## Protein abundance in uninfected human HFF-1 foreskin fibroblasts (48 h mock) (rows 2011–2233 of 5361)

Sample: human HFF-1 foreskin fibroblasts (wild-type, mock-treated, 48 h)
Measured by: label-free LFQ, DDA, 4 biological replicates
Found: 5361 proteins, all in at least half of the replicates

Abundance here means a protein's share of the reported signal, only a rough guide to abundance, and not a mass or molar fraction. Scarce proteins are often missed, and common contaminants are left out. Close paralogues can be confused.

rank	gene	protein id	amount (ppm)	detected in
2011	AIMP2	Q13155	50	4/4
2012	MMUT	P22033	50	4/4
2013	PTCD3	Q96EY7	50	4/4
2014	UBLCP1	Q8WVY7	50	4/4
2015	WDR18	Q9BV38	50	4/4
2016	NSDHL	Q15738	50	4/4
2017	TSN	Q15631	50	4/4
2018	TSFM	P43897	50	4/4
2019	BCAS2	O75934	50	4/4
2020	GPX1	P07203	50	4/4
2021	PRP4K	Q13523	50	4/4
2022	TRHDE	Q9UKU6	50	4/4
2023	TBL3	Q12788	50	4/4
2024	ATP5ME	P56385	49	4/4
2025	HMGCL	P35914	49	4/4
2026	PRAF2	O60831	49	4/4
2027	SH3GLB1	Q9Y371	49	4/4
2028	PHLDB1	Q86UU1	49	4/4
2029	ZNF638	Q14966	49	4/4
2030	MRPS27	Q92552	49	4/4
2031	DCTN4	Q9UJW0	49	4/4
2032	OSBPL3	Q9H4L5	49	4/4
2033	STAT6	P42226	49	4/4
2034	TMCO1	Q9UM00	49	4/4
2035	NOLC1	Q14978	49	4/4
2036	COPG2	Q9UBF2	49	4/4
2037	NOC2L	Q9Y3T9	49	4/4
2038	PKD2	Q13563	49	4/4
2039	AKT1	P31749	49	4/4
2040	SCAMP1	O15126	49	4/4
2041	PLPBP	O94903	49	4/4
2042	PPM1F	P49593	49	4/4
2043	FIP1L1	Q6UN15	48	4/4
2044	GALK1	P51570	48	4/4
2045	ARHGAP17	Q68EM7	48	4/4
2046	EXOSC10	Q01780	48	4/4
2047	ARPC5L	Q9BPX5	48	4/4
2048	PUM1	Q14671	48	4/4
2049	BLMH	Q13867	48	4/4
2050	CARHSP1	Q9Y2V2	48	4/4
2051	SLC35B2	Q8TB61	48	4/4
2052	MAP2K3	P46734	48	4/4
2053	TMED5	Q9Y3A6	48	4/4
2054	MAP2K1	Q02750	48	4/4
2055	ZC3H4	Q9UPT8	48	4/4
2056	POLA1	P09884	48	3/4
2057	SH3PXD2B	A1X283	48	4/4
2058	ATPAF1	Q5TC12	48	3/4
2059	TRNT1	Q96Q11	48	4/4
2060	DNAJC11	Q9NVH1	48	4/4
2061	ATP6AP1	Q15904	47	4/4
2062	UCHL5	Q9Y5K5	47	4/4
2063	ISG15	P05161	47	4/4
2064	SNX5	Q9Y5X3	47	4/4
2065	NOC4L	Q9BVI4	47	4/4
2066	NUP85	Q9BW27	47	4/4
2067	AXL	P30530	47	4/4
2068	KIF2A	O00139	47	4/4
2069	SOAT1	P35610	47	4/4
2070	SLC30A7	Q8NEW0	47	4/4
2071	NEK9	Q8TD19	47	4/4
2072	FAM3C	Q92520	47	4/4
2073	NHLRC2	Q8NBF2	47	4/4
2074	STXBP1	P61764	47	4/4
2075	PPT1	P50897	47	4/4
2076	HSPA13	P48723	47	4/4
2077	BNIP1	Q12981	47	4/4
2078	NAGA	P17050	47	4/4
2079	POLR2H	P52434	47	4/4
2080	SGPL1	O95470	47	4/4
2081	NIPSNAP3A	Q9UFN0	47	4/4
2082	FAHD2A/FAHD2B	Q96GK7	47	4/4
2083	ALAD	P13716	47	4/4
2084	ATE1	O95260	47	3/4
2085	EIF2B4	Q9UI10	46	4/4
2086	PPIL1	Q9Y3C6	46	4/4
2087	CPT2	P23786	46	4/4
2088	BRD4	O60885	46	4/4
2089	RNF40	O75150	46	4/4
2090	TRIP13	Q15645	46	4/4
2091	ADAM10	O14672	46	4/4
2092	LBR	Q14739	46	4/4
2093	C1orf198	Q9H425	46	4/4
2094	SEPTIN10	Q9P0V9	46	4/4
2095	CRAT	P43155	46	4/4
2096	LIN7C	Q9NUP9	46	4/4
2097	HMGN2	P05204	46	4/4
2098	MRPL39	Q9NYK5	46	4/4
2099	GLRX	P35754	46	4/4
2100	TMBIM6	P55061	46	4/4
2101	CLPP	Q16740	46	4/4
2102	IPO8	O15397	46	4/4
2103	PIN1	Q13526	46	4/4
2104	PHLDB2	Q86SQ0	45	4/4
2105	REEP5	Q00765	45	4/4
2106	CYRIB	Q9NUQ9	45	4/4
2107	ERGIC2	Q96RQ1	45	4/4
2108	HAT1	O14929	45	4/4
2109	YTHDF2	Q9Y5A9	45	4/4
2110	ITGA1	P56199	45	4/4
2111	FXR2	P51116	45	4/4
2112	PRKRA	O75569	45	4/4
2113	GOSR2	O14653	45	4/4
2114	VPS52	Q8N1B4	45	4/4
2115	TMF1	P82094	45	4/4
2116	WDR44	Q5JSH3	45	4/4
2117	PTER	Q96BW5	45	3/4
2118	BPNT2	Q9NX62	45	4/4
2119	FOXK1	P85037	45	4/4
2120	NUP35	Q8NFH5	45	4/4
2121	TBC1D23	Q9NUY8	45	4/4
2122	H1-1	Q02539	44	4/4
2123	NUP50	Q9UKX7	44	4/4
2124	SERPINB8	P50452	44	4/4
2125	BPNT1	O95861	44	4/4
2126	JUP	P14923	44	4/4
2127	LXN	Q9BS40	44	4/4
2128	FBLN1	P23142	44	4/4
2129	DDR2	Q16832	44	4/4
2130	ANO6	Q4KMQ2	44	4/4
2131	BCL2L13	Q9BXK5	44	4/4
2132	EMC7	Q9NPA0	44	4/4
2133	ATP6V1D	Q9Y5K8	44	4/4
2134	ANP32E	Q9BTT0	44	4/4
2135	CPSF1	Q10570	44	4/4
2136	GLT8D2	Q9H1C3	44	4/4
2137	ENO2	P09104	44	4/4
2138	LEMD3	Q9Y2U8	44	4/4
2139	ATP2C1	P98194	44	4/4
2140	DNMBP	Q6XZF7	44	4/4
2141	NDUFC2/NDUFC2-KCTD14	O95298	44	4/4
2142	AIP	O00170	44	4/4
2143	ARFGAP3	Q9NP61	44	4/4
2144	DHRS4	Q9BTZ2	44	4/4
2145	SULF1	Q8IWU6	44	4/4
2146	MRPS7	Q9Y2R9	44	4/4
2147	MTHFD2	P13995	44	4/4
2148	SNRPG/SNRPGP15	P62308	44	4/4
2149	TOR1B	O14657	44	4/4
2150	PPP1R10	Q96QC0	43	4/4
2151	SMTN	P53814	43	4/4
2152	NDUFA2	O43678	43	4/4
2153	HSD17B11	Q8NBQ5	43	4/4
2154	LSM6	P62312	43	4/4
2155	NXF1	Q9UBU9	43	4/4
2156	WNT5A	P41221	43	4/4
2157	NAXE	Q8NCW5	43	4/4
2158	GAR1	Q9NY12	43	4/4
2159	APOOL	Q6UXV4	43	4/4
2160	FDFT1	P37268	43	4/4
2161	THOC2	Q8NI27	43	4/4
2162	THOP1	P52888	43	4/4
2163	ABHD12	Q8N2K0	43	4/4
2164	TAF15	Q92804	43	4/4
2165	SGCD	Q92629	43	4/4
2166	ARFGAP1	Q8N6T3	43	4/4
2167	STUB1	Q9UNE7	43	4/4
2168	STK10	O94804	43	4/4
2169	HMGA2	P52926	43	4/4
2170	PMM2	O15305	43	4/4
2171	IK	Q13123	43	4/4
2172	SPTLC2	O15270	43	4/4
2173	OXA1L	Q15070	43	4/4
2174	DCTD	P32321	43	4/4
2175	USP47	Q96K76	43	4/4
2176	PPIC	P45877	42	4/4
2177	VPS13C	Q709C8	42	4/4
2178	EXOC5	O00471	42	4/4
2179	SUN1	O94901	42	4/4
2180	CC2D1A	Q6P1N0	42	4/4
2181	ATP5IF1	Q9UII2	42	4/4
2182	TAP2	Q03519	42	4/4
2183	WBP11	Q9Y2W2	42	4/4
2184	KYAT3	Q6YP21	42	4/4
2185	WDR12	Q9GZL7	42	4/4
2186	SPART	Q8N0X7	42	4/4
2187	EML4	Q9HC35	42	4/4
2188	GPKOW	Q92917	42	4/4
2189	NDUFA7	O95182	42	4/4
2190	PREB	Q9HCU5	42	4/4
2191	RPF2	Q9H7B2	42	4/4
2192	GAPVD1	Q14C86	42	4/4
2193	SEPHS1	P49903	42	4/4
2194	VPS35L	Q7Z3J2	42	4/4
2195	ADGRE5	P48960	42	4/4
2196	TSG101	Q99816	42	4/4
2197	NIFK	Q9BYG3	42	4/4
2198	SIPA1L1	O43166	42	4/4
2199	SNX27	Q96L92	42	4/4
2200	RPS4Y1	P22090	41	4/4
2201	MXRA7	P84157	41	4/4
2202	PPP1CC	P36873	41	3/4
2203	RAB11FIP5	Q9BXF6	41	4/4
2204	SNX17	Q15036	41	4/4
2205	EIF2B3	Q9NR50	41	4/4
2206	PRPSAP1	Q14558	41	4/4
2207	NUDCD1	Q96RS6	41	4/4
2208	TAP1	Q03518	41	4/4
2209	TNPO3	Q9Y5L0	41	4/4
2210	PKN2	Q16513	41	4/4
2211	STX5	Q13190	41	4/4
2212	NDUFA4	O00483	41	3/4
2213	IDUA	P35475	41	4/4
2214	MEMO1	Q9Y316	41	4/4
2215	RAB5B	P61020	41	4/4
2216	GIT2	Q14161	41	4/4
2217	CLUH	O75153	41	4/4
2218	TSPYL1	Q9H0U9	41	4/4
2219	PYM1	Q9BRP8	41	4/4
2220	USP15	Q9Y4E8	41	4/4
2221	PWP2	Q15269	41	4/4
2222	MRPL9	Q9BYD2	41	4/4
2223	SEC62	Q99442	41	4/4
2224	MRPL24	Q96A35	41	4/4
2225	VPS4A	Q9UN37	41	4/4
2226	SLC16A1	P53985	41	4/4
2227	ARHGEF17	Q96PE2	41	4/4
2228	WASF2	Q9Y6W5	41	4/4
2229	QDPR	P09417	40	4/4
2230	NDUFS5	O43920	40	4/4
2231	GATAD2A	Q86YP4	40	4/4
2232	OSTF1	Q92882	40	4/4
2233	RAD23A	P54725	40	4/4